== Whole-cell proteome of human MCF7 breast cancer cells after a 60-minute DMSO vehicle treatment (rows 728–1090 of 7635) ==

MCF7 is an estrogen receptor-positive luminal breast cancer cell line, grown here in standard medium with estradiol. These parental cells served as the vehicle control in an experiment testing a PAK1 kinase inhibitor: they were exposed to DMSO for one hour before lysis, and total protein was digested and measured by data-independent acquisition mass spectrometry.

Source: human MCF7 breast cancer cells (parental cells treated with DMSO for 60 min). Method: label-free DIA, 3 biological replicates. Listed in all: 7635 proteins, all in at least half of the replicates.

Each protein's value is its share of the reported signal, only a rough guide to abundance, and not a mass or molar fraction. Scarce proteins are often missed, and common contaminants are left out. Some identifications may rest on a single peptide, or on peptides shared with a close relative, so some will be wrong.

Rank	Symbol	Protein	Amount (%)
728	GPS1	COP9 signalosome complex subunit 1	0.023
729	UBA2	SUMO-activating enzyme subunit 2	0.023
730	SLIRP	SRA stem-loop-interacting RNA-binding protein, mitochondrial	0.023
731	STMN1	Stathmin	0.023
732	CBS	Cystathionine beta-synthase	0.023
733	VPS35	Vacuolar protein sorting-associated protein 35	0.023
734	GTF3C1	General transcription factor 3C polypeptide 1	0.023
735	RBBP4	Histone-binding protein RBBP4	0.023
736	ALDH3A2	Aldehyde dehydrogenase family 3 member A2	0.023
737	AP2M1	AP-2 complex subunit mu	0.023
738	DUT	Deoxyuridine 5'-triphosphate nucleotidohydrolase, mitochondrial	0.023
739	DNAJC8	DnaJ homolog subfamily C member 8	0.023
740	ACTR1A	Alpha-centractin	0.023
741	AP1M2	AP-1 complex subunit mu-2	0.023
742	CTPS1	CTP synthase 1	0.023
743	GPD1L	Glycerol-3-phosphate dehydrogenase 1-like protein	0.023
744	SBDS	Ribosome maturation protein SBDS	0.023
745	SDHA	Succinate dehydrogenase [ubiquinone] flavoprotein subunit, mitochondrial	0.023
746	COPG1	Coatomer subunit gamma-1	0.023
747	PGP	Glycerol-3-phosphate phosphatase	0.023
748	CAPRIN1	Caprin-1	0.023
749	STRBP	Spermatid perinuclear RNA-binding protein	0.022
750	SF3B6	Splicing factor 3B subunit 6	0.022
751	TXNDC5	Thioredoxin domain-containing protein 5	0.022
752	DDX39A	ATP-dependent RNA helicase DDX39A	0.022
753	SARNP	SAP domain-containing ribonucleoprotein	0.022
754	MSH2	DNA mismatch repair protein Msh2	0.022
755	NIPSNAP1	Protein NipSnap homolog 1	0.022
756	NAT10	RNA cytidine acetyltransferase	0.022
757	NUDC	Nuclear migration protein nudC	0.022
758	RPL19	Large ribosomal subunit protein eL19	0.022
759	ERP44	Endoplasmic reticulum resident protein 44	0.022
760	LUC7L2	Putative RNA-binding protein Luc7-like 2	0.022
761	TIMM50	Mitochondrial import inner membrane translocase subunit TIM50	0.022
762	ECH1	Delta(3,5)-Delta(2,4)-dienoyl-CoA isomerase, mitochondrial	0.022
763	NDUFA13	NADH dehydrogenase [ubiquinone] 1 alpha subcomplex subunit 13	0.022
764	PARP1	Poly [ADP-ribose] polymerase 1	0.022
765	MLEC	Malectin	0.022
766	RBMX	RNA-binding motif protein, X chromosome	0.022
767	PRPF8	Pre-mRNA-processing-splicing factor 8	0.022
768	LASP1	LIM and SH3 domain protein 1	0.022
769	NDUFS2	NADH dehydrogenase [ubiquinone] iron-sulfur protein 2, mitochondrial	0.022
770	LMNB2	Lamin-B2	0.022
771	RTN4	Reticulon-4	0.022
772	NAPA	Alpha-soluble NSF attachment protein	0.022
773	EIF2S3	Eukaryotic translation initiation factor 2 subunit 3	0.022
774	SEC31A	Protein transport protein Sec31A	0.022
775	DHCR24	Delta(24)-sterol reductase	0.022
776	PSMD3	26S proteasome non-ATPase regulatory subunit 3	0.022
777	EIF4G2	Eukaryotic translation initiation factor 4 gamma 2	0.022
778	HDLBP	Vigilin	0.022
779	PPIF	Peptidyl-prolyl cis-trans isomerase F, mitochondrial	0.022
780	DDX27	Probable ATP-dependent RNA helicase DDX27	0.021
781	ANP32E	Acidic leucine-rich nuclear phosphoprotein 32 family member E	0.021
782	MCTS1	Malignant T-cell-amplified sequence 1	0.021
783	LONP1	Lon protease homolog, mitochondrial	0.021
784	OGDH	2-oxoglutarate dehydrogenase complex component E1	0.021
785	EMG1	Ribosomal RNA small subunit methyltransferase NEP1	0.021
786	FH	Fumarate hydratase, mitochondrial	0.021
787	GFUS	GDP-L-fucose synthase	0.021
788	AMPD2	AMP deaminase 2	0.021
789	AP2S1	AP-2 complex subunit sigma	0.021
790	MTHFD2	Bifunctional methylenetetrahydrofolate dehydrogenase/cyclohydrolase, mitochondrial	0.021
791	ACAT2	Acetyl-CoA acetyltransferase, cytosolic	0.021
792	PTRH2	Peptidyl-tRNA hydrolase 2, mitochondrial	0.021
793	MPDU1	Mannose-P-dolichol utilization defect 1 protein	0.021
794	HSP90AA4P	Putative heat shock protein HSP 90-alpha A4	0.021
795	YBX3	Y-box-binding protein 3	0.021
796	PPM1G	Protein phosphatase 1G	0.021
797	TXNRD1	Thioredoxin reductase 1, cytoplasmic	0.021
798	RERG	Ras-related and estrogen-regulated growth inhibitor	0.021
799	ERGIC1	Endoplasmic reticulum-Golgi intermediate compartment protein 1	0.021
800	VPS26A	Vacuolar protein sorting-associated protein 26A	0.021
801	C3	Complement C3	0.021
802	UNC45A	Protein unc-45 homolog A	0.021
803	UGDH	UDP-glucose 6-dehydrogenase	0.021
804	ADISSP	Adipose-secreted signaling protein	0.021
805	DDX6	Probable ATP-dependent RNA helicase DDX6	0.021
806	ARPC1B	Actin-related protein 2/3 complex subunit 1B	0.021
807	PSMC6	26S proteasome regulatory subunit 10B	0.021
808	PCMT1	Protein-L-isoaspartate(D-aspartate) O-methyltransferase	0.021
809	TRIP13	Pachytene checkpoint protein 2 homolog	0.021
810	AHNAK	Neuroblast differentiation-associated protein AHNAK	0.021
811	NDUFS3	NADH dehydrogenase [ubiquinone] iron-sulfur protein 3, mitochondrial	0.021
812	RPLP2	Large ribosomal subunit protein P2	0.021
813	RRM1	Ribonucleoside-diphosphate reductase large subunit	0.021
814	AP1B1	AP-1 complex subunit beta-1	0.021
815	EBP	3-beta-hydroxysteroid-Delta(8),Delta(7)-isomerase	0.021
816	NUDCD1	NudC domain-containing protein 1	0.021
817	SPR	Sepiapterin reductase	0.02
818	GEMIN5	Gem-associated protein 5	0.02
819	THRAP3	Thyroid hormone receptor-associated protein 3	0.02
820	CBX1	Chromobox protein homolog 1	0.02
821	ADAR	Double-stranded RNA-specific adenosine deaminase	0.02
822	SCD	Stearoyl-CoA desaturase	0.02
823	DEK	Protein DEK	0.02
824	PRPF6	Pre-mRNA-processing factor 6	0.02
825	SF3B2	Splicing factor 3B subunit 2	0.02
826	MSH6	DNA mismatch repair protein Msh6	0.02
827	FDFT1	Squalene synthase	0.02
828	PBDC1	Protein PBDC1	0.02
829	RPLP1	Large ribosomal subunit protein P1	0.02
830	ECI1	Enoyl-CoA delta isomerase 1, mitochondrial	0.02
831	XRN2	5'-3' exoribonuclease 2	0.02
832	XPO1	Exportin-1	0.02
833	COX5B	Cytochrome c oxidase subunit 5B, mitochondrial	0.02
834	PKP3	Plakophilin-3	0.02
835	HUWE1	E3 ubiquitin-protein ligase HUWE1	0.02
836	PDCD6IP	Programmed cell death 6-interacting protein	0.02
837	TCEA1	Transcription elongation factor A protein 1	0.02
838	ATP1B1	Sodium/potassium-transporting ATPase subunit beta-1	0.02
839	MAGI3	Membrane-associated guanylate kinase, WW and PDZ domain-containing protein 3	0.02
840	NDUFB10	NADH dehydrogenase [ubiquinone] 1 beta subcomplex subunit 10	0.02
841	STRAP	Serine-threonine kinase receptor-associated protein	0.02
842	MYDGF	Myeloid-derived growth factor	0.02
843	VTA1	Vacuolar protein sorting-associated protein VTA1 homolog	0.02
844	TM9SF3	Transmembrane 9 superfamily member 3	0.02
845	MAT2B	Methionine adenosyltransferase 2 subunit beta	0.02
846	COPB1	Coatomer subunit beta	0.02
847	ARHGAP1	Rho GTPase-activating protein 1	0.02
848	PPIH	Peptidyl-prolyl cis-trans isomerase H	0.02
849	EMC3	ER membrane protein complex subunit 3	0.019
850	ANP32A	Acidic leucine-rich nuclear phosphoprotein 32 family member A	0.019
851	PGLS	6-phosphogluconolactonase	0.019
852	FDXR	NADPH:adrenodoxin oxidoreductase, mitochondrial	0.019
853	GNL1	Guanine nucleotide-binding protein-like 1	0.019
854	PSMG1	Proteasome assembly chaperone 1	0.019
855	MRPS23	Small ribosomal subunit protein mS23	0.019
856	ATP6V1A	V-type proton ATPase catalytic subunit A	0.019
857	GSN	Gelsolin	0.019
858	LMAN1	Protein ERGIC-53	0.019
859	CARS1	Cysteine--tRNA ligase, cytoplasmic	0.019
860	ARF5	ADP-ribosylation factor 5	0.019
861	TBL2	Transducin beta-like protein 2	0.019
862	PRPF40A	Pre-mRNA-processing factor 40 homolog A	0.019
863	GABARAPL2	Gamma-aminobutyric acid receptor-associated protein-like 2	0.019
864	RSU1	Ras suppressor protein 1	0.019
865	GFM1	Elongation factor G, mitochondrial	0.019
866	BSG	Basigin	0.019
867	NASP	Nuclear autoantigenic sperm protein	0.019
868	PYGB	Glycogen phosphorylase, brain form	0.019
869	HEBP1	Heme-binding protein 1	0.019
870	CHCHD3	MICOS complex subunit MIC19	0.019
871	FBL	rRNA 2'-O-methyltransferase fibrillarin	0.019
872	THEM6	Protein THEM6	0.019
873	IMPDH1	Inosine-5'-monophosphate dehydrogenase 1	0.019
874	TARDBP	TAR DNA-binding protein 43	0.019
875	RANGAP1	Ran GTPase-activating protein 1	0.019
876	IPO5	Importin-5	0.019
877	GNB2	Guanine nucleotide-binding protein G(I)/G(S)/G(T) subunit beta-2	0.019
878	EWSR1	RNA-binding protein EWS	0.019
879	RNPS1	RNA-binding protein with serine-rich domain 1	0.019
880	STAU1	Double-stranded RNA-binding protein Staufen homolog 1	0.019
881	UBE2Z	Ubiquitin-conjugating enzyme E2 Z	0.019
882	PSMD1	26S proteasome non-ATPase regulatory subunit 1	0.019
883	EHD1	EH domain-containing protein 1	0.018
884	BCAP31	B-cell receptor-associated protein 31	0.018
885	IVD	Isovaleryl-CoA dehydrogenase, mitochondrial	0.018
886	SUCLG2	Succinate--CoA ligase [GDP-forming] subunit beta, mitochondrial	0.018
887	UQCRQ	Cytochrome b-c1 complex subunit 8	0.018
888	EMC1	ER membrane protein complex subunit 1	0.018
889	HMCN1	Hemicentin-1	0.018
890	CSK	Tyrosine-protein kinase CSK	0.018
891	DRG1	Developmentally-regulated GTP-binding protein 1	0.018
892	DNAJA2	DnaJ homolog subfamily A member 2	0.018
893	GRHPR	Glyoxylate reductase/hydroxypyruvate reductase	0.018
894	CPSF6	Cleavage and polyadenylation specificity factor subunit 6	0.018
895	CPNE1	Copine-1	0.018
896	ARL8B	ADP-ribosylation factor-like protein 8B	0.018
897	SART3	Spliceosome associated factor 3, U4/U6 recycling protein	0.018
898	DTYMK	Thymidylate kinase	0.018
899	RAD23B	UV excision repair protein RAD23 homolog B	0.018
900	HMGA1	High mobility group protein HMG-I/HMG-Y	0.018
901	VPS45	Vacuolar protein sorting-associated protein 45	0.018
902	HDAC1	Histone deacetylase 1	0.018
903	FTSJ3	pre-rRNA 2'-O-ribose RNA methyltransferase FTSJ3	0.018
904	MYOF	Myoferlin	0.018
905	DNM1L	Dynamin-1-like protein	0.018
906	GAA	Lysosomal alpha-glucosidase	0.018
907	RPS26	Small ribosomal subunit protein eS26	0.018
908	RAB18	Ras-related protein Rab-18	0.018
909	ABHD17B	Alpha/beta hydrolase domain-containing protein 17B	0.018
910	NIT2	Omega-amidase NIT2	0.018
911	BTF3L4	Transcription factor BTF3 homolog 4	0.018
912	SEC61B	Protein transport protein Sec61 subunit beta	0.018
913	EIF2AK2	Interferon-induced, double-stranded RNA-activated protein kinase	0.018
914	NMT1	Glycylpeptide N-tetradecanoyltransferase 1	0.018
915	CCDC47	PAT complex subunit CCDC47	0.018
916	RAB6A	Ras-related protein Rab-6A	0.018
917	GNPNAT1	Glucosamine 6-phosphate N-acetyltransferase	0.018
918	CTNNA1	Catenin alpha-1	0.018
919	PDXK	Pyridoxal kinase	0.018
920	PSPC1	Paraspeckle component 1	0.018
921	HMGCS1	Hydroxymethylglutaryl-CoA synthase, cytoplasmic	0.018
922	PABPC4	Polyadenylate-binding protein 4	0.018
923	PAK2	Serine/threonine-protein kinase PAK 2	0.018
924	SRP72	Signal recognition particle subunit SRP72	0.018
925	RAB21	Ras-related protein Rab-21	0.018
926	IMMT	MICOS complex subunit MIC60	0.018
927	CLUH	Clustered mitochondria protein homolog	0.018
928	H2AZ1/H2AZ2	Histone H2A.Z	0.017
929	DDX46	Probable ATP-dependent RNA helicase DDX46	0.017
930	NUTF2	Nuclear transport factor 2	0.017
931	POLDIP2	Polymerase delta-interacting protein 2	0.017
932	EIF2A	Eukaryotic translation initiation factor 2A	0.017
933	TATDN1	Deoxyribonuclease TATDN1	0.017
934	RTN3	Reticulon-3	0.017
935	HMGN1	Non-histone chromosomal protein HMG-14	0.017
936	ITPK1	Inositol-tetrakisphosphate 1-kinase	0.017
937	GNAI3	Guanine nucleotide-binding protein G(i) subunit alpha-3	0.017
938	HP1BP3	Heterochromatin protein 1-binding protein 3	0.017
939	GGCT	Gamma-glutamylcyclotransferase	0.017
940	HEXB	Beta-hexosaminidase subunit beta	0.017
941	DNAJB1	DnaJ homolog subfamily B member 1	0.017
942	SEC61A1	Protein transport protein Sec61 subunit alpha isoform 1	0.017
943	MTREX	Exosome RNA helicase MTR4	0.017
944	ALDH9A1	4-trimethylaminobutyraldehyde dehydrogenase	0.017
945	OGFR	Opioid growth factor receptor	0.017
946	DNAJB11	DnaJ homolog subfamily B member 11	0.017
947	AP2A1	AP-2 complex subunit alpha-1	0.017
948	SEC23B	Protein transport protein Sec23B	0.017
949	DIAPH1	Protein diaphanous homolog 1	0.017
950	NPM3	Nucleoplasmin-3	0.017
951	UFM1	Ubiquitin-fold modifier 1	0.017
952	GNB1	Guanine nucleotide-binding protein G(I)/G(S)/G(T) subunit beta-1	0.017
953	SRP68	Signal recognition particle subunit SRP68	0.017
954	GSS	Glutathione synthetase	0.017
955	ACADM	Medium-chain specific acyl-CoA dehydrogenase, mitochondrial	0.017
956	COPE	Coatomer subunit epsilon	0.017
957	F11R	Junctional adhesion molecule A	0.017
958	PREP	Prolyl endopeptidase	0.017
959	PPT1	Palmitoyl-protein thioesterase 1	0.017
960	STOM	Stomatin	0.017
961	AP2B1	AP-2 complex subunit beta	0.017
962	RRP12	RRP12-like protein	0.017
963	HSPB8	Heat shock protein beta-8	0.016
964	TACO1	Translational activator of cytochrome c oxidase 1	0.016
965	GTPBP4	GTP-binding protein 4	0.016
966	FLNC	Filamin-C	0.016
967	UQCRFS1	Cytochrome b-c1 complex subunit Rieske, mitochondrial	0.016
968	UCHL5	Ubiquitin carboxyl-terminal hydrolase isozyme L5	0.016
969	SAE1	SUMO-activating enzyme subunit 1	0.016
970	KIF5B	Kinesin-1 heavy chain	0.016
971	DAP3	Small ribosomal subunit protein mS29	0.016
972	API5	Apoptosis inhibitor 5	0.016
973	CAT	Catalase	0.016
974	ATP1B3	Sodium/potassium-transporting ATPase subunit beta-3	0.016
975	PMM2	Phosphomannomutase 2	0.016
976	ARL6IP5	PRA1 family protein 3	0.016
977	LSS	Lanosterol synthase	0.016
978	FAF2	FAS-associated factor 2	0.016
979	NRDC	Nardilysin	0.016
980	MRPS7	Small ribosomal subunit protein uS7m	0.016
981	NAA15	N-alpha-acetyltransferase 15, NatA auxiliary subunit	0.016
982	CMBL	Carboxymethylenebutenolidase homolog	0.016
983	ARL3	ADP-ribosylation factor-like protein 3	0.016
984	DSP	Desmoplakin	0.016
985	NDUFA4	Cytochrome c oxidase subunit NDUFA4	0.016
986	TRMT10C	tRNA methyltransferase 10 homolog C	0.016
987	RAE1	mRNA export factor RAE1	0.016
988	RHEB	GTP-binding protein Rheb	0.016
989	PPP1CB	Serine/threonine-protein phosphatase PP1-beta catalytic subunit	0.016
990	PARD6B	Partitioning defective 6 homolog beta	0.016
991	LRRC47	Leucine-rich repeat-containing protein 47	0.016
992	PREX1	Phosphatidylinositol 3,4,5-trisphosphate-dependent Rac exchanger 1 protein	0.016
993	STT3B	Dolichyl-diphosphooligosaccharide--protein glycosyltransferase subunit STT3B	0.016
994	SF3A1	Splicing factor 3A subunit 1	0.016
995	XPOT	Exportin-T	0.016
996	SSR1	Translocon-associated protein subunit alpha	0.016
997	TSFM	Elongation factor Ts, mitochondrial	0.016
998	RAB5A	Ras-related protein Rab-5A	0.016
999	AKR1A1	Aldo-keto reductase family 1 member A1	0.016
1000	TFG	Protein TFG	0.016
1001	SYPL1	Synaptophysin-like protein 1	0.016
1002	TM9SF2	Transmembrane 9 superfamily member 2	0.016
1003	TFAM	Transcription factor A, mitochondrial	0.016
1004	DDX23	Probable ATP-dependent RNA helicase DDX23	0.016
1005	CALU	Calumenin	0.016
1006	USP7	Ubiquitin carboxyl-terminal hydrolase 7	0.016
1007	CHORDC1	Cysteine and histidine-rich domain-containing protein 1	0.016
1008	BRIX1	Ribosome biogenesis protein BRX1 homolog	0.015
1009	PAFAH1B2	Platelet-activating factor acetylhydrolase IB subunit alpha2	0.015
1010	RDH11	Retinol dehydrogenase 11	0.015
1011	SNX2	Sorting nexin-2	0.015
1012	NEDD8	Ubiquitin-like protein NEDD8	0.015
1013	GLUD1	Glutamate dehydrogenase 1, mitochondrial	0.015
1014	HSPA2	Heat shock-related 70 kDa protein 2	0.015
1015	MRPL9	Large ribosomal subunit protein bL9m	0.015
1016	MYL6	Myosin light polypeptide 6	0.015
1017	SEPTIN11	Septin-11	0.015
1018	ATP5MG	ATP synthase F(0) complex subunit g, mitochondrial	0.015
1019	VAPB	Vesicle-associated membrane protein-associated protein B/C	0.015
1020	SRRM2	Serine/arginine repetitive matrix protein 2	0.015
1021	TMEM205	Transmembrane protein 205	0.015
1022	PDAP1	28 kDa heat- and acid-stable phosphoprotein	0.015
1023	RPS29	Small ribosomal subunit protein uS14	0.015
1024	PMPCB	Mitochondrial-processing peptidase subunit beta	0.015
1025	DNAJA3	DnaJ homolog subfamily A member 3, mitochondrial	0.015
1026	LPCAT1	Lysophosphatidylcholine acyltransferase 1	0.015
1027	LSM3	U6 snRNA-associated Sm-like protein LSm3	0.015
1028	CALM1/CALM2/CALM3	Calmodulin-1	0.015
1029	MOCS2	Molybdopterin synthase catalytic subunit	0.015
1030	SKP1	S-phase kinase-associated protein 1	0.015
1031	PRKAR2A	cAMP-dependent protein kinase type II-alpha regulatory subunit	0.015
1032	CNP	2',3'-cyclic-nucleotide 3'-phosphodiesterase	0.015
1033	VPS29	Vacuolar protein sorting-associated protein 29	0.015
1034	DLAT	Dihydrolipoyllysine-residue acetyltransferase component of pyruvate dehydrogenase complex, mitochondrial	0.015
1035	KYNU	Kynureninase	0.015
1036	RAB25	Ras-related protein Rab-25	0.015
1037	TRA2A	Transformer-2 protein homolog alpha	0.015
1038	MRPS2	Small ribosomal subunit protein uS2m	0.015
1039	CMPK1	UMP-CMP kinase	0.015
1040	CLNS1A	Methylosome subunit pICln	0.015
1041	SAR1B	Small COPII coat GTPase SAR1B	0.015
1042	TMEM33	Transmembrane protein 33	0.015
1043	MSI2	RNA-binding protein Musashi homolog 2	0.015
1044	ATP5ME	ATP synthase F(0) complex subunit e, mitochondrial	0.015
1045	ATAD3A	ATPase family AAA domain-containing protein 3A	0.015
1046	MOGS	Mannosyl-oligosaccharide glucosidase	0.015
1047	ACADVL	Very long-chain specific acyl-CoA dehydrogenase, mitochondrial	0.015
1048	MRPS9	Small ribosomal subunit protein uS9m	0.015
1049	TNPO3	Transportin-3	0.015
1050	MMS19	MMS19 nucleotide excision repair protein homolog	0.015
1051	SMC1A	Structural maintenance of chromosomes protein 1A	0.015
1052	MGST1	Microsomal glutathione S-transferase 1	0.015
1053	FLII	Protein flightless-1 homolog	0.015
1054	STUB1	E3 ubiquitin-protein ligase CHIP	0.015
1055	OAS3	2'-5'-oligoadenylate synthase 3	0.015
1056	ENOPH1	Enolase-phosphatase E1	0.015
1057	GNA13	Guanine nucleotide-binding protein subunit alpha-13	0.015
1058	RABIF	Guanine nucleotide exchange factor MSS4	0.015
1059	NAGK	N-acetyl-D-glucosamine kinase	0.015
1060	CKAP5	Cytoskeleton-associated protein 5	0.015
1061	NOP2	28S rRNA (cytosine(4447)-C(5))-methyltransferase	0.015
1062	RBM25	RNA-binding protein 25	0.015
1063	ACOT13	Acyl-coenzyme A thioesterase 13	0.015
1064	GRWD1	Glutamate-rich WD repeat-containing protein 1	0.015
1065	DENR	Density-regulated protein	0.014
1066	CPSF7	Cleavage and polyadenylation specificity factor subunit 7	0.014
1067	SHMT1	Serine hydroxymethyltransferase, cytosolic	0.014
1068	ANXA3	Annexin A3	0.014
1069	HSPA4L	Heat shock 70 kDa protein 4L	0.014
1070	GRSF1	G-rich sequence factor 1	0.014
1071	DIABLO	Diablo IAP-binding mitochondrial protein	0.014
1072	RPL37A	Large ribosomal subunit protein eL43	0.014
1073	MYG1	MYG1 exonuclease	0.014
1074	SCP2	Sterol carrier protein 2	0.014
1075	DNAAF5	Dynein axonemal assembly factor 5	0.014
1076	HCFC1	Host cell factor 1	0.014
1077	LARP1	La-related protein 1	0.014
1078	DDX47	Probable ATP-dependent RNA helicase DDX47	0.014
1079	UPF1	Regulator of nonsense transcripts 1	0.014
1080	DNM2	Dynamin-2	0.014
1081	NDUFS5	NADH dehydrogenase [ubiquinone] iron-sulfur protein 5	0.014
1082	SERPINB6	Serpin B6	0.014
1083	LUC7L3	Luc7-like protein 3	0.014
1084	ALCAM	CD166 antigen	0.014
1085	RPL22L1	Ribosomal protein eL22-like	0.014
1086	TIMM44	Mitochondrial import inner membrane translocase subunit TIM44	0.014
1087	RPA1	Replication protein A 70 kDa DNA-binding subunit	0.014
1088	SCIN	Scinderin	0.014
1089	FAH	Fumarylacetoacetase	0.014
1090	DYNC1I2	Cytoplasmic dynein 1 intermediate chain 2	0.014